**MRPL47 – mitochondrial ribosomal protein L47 in Equus caballus [ENSECAP00000016137]**

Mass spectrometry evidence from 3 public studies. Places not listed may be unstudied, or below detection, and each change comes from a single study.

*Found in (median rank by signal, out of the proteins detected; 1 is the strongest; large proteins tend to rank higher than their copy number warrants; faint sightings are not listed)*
• left ventricle [rank 1800 of 3600 (2 studies, 1700 to 2000)]
• right ventricle [rank 2200 of 4600 (1 study)]
• left atrium [rank 2000 of 3100 (3 studies, 1600 to 2100)]
• right atrium [rank 2200 of 3900 (2 studies, 1900 to 2600)]